== PA14_34840 (Putative non-ribosomal peptide synthetase) in Pseudomonas aeruginosa ==

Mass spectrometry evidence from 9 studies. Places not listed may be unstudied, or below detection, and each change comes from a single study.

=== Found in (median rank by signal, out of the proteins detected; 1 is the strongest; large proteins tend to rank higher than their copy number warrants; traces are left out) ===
  cultured cells: rank 710 of 2600 (7 studies, 87 to 940)

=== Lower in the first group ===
  Pseudomonas aeruginosa PA14 cultures | SsoPox W263I lactonase vs inactive SsoPox 5A8 | 2.6x (n=4)
  Pseudomonas aeruginosa PA14 cultures | GcL lactonase vs inactive SsoPox 5A8 | 2.4x (n=4)
  Pseudomonas aeruginosa PA14 cultures | SsoPox W263I plus GcL lactonases vs inactive SsoPox 5A8 | 2.2x (n=4)
  Pseudomonas aeruginosa UCBPP-PA14 cells in MOPS minimal medium | 24 h carbon starvation (after nitrogen starvation) vs 48 h nitrogen starvation | 2.7x (n=4)
  Pseudomonas aeruginosa PA14 liquid cultures | 3 h vs 1 h of growth | 3.2x (n=4)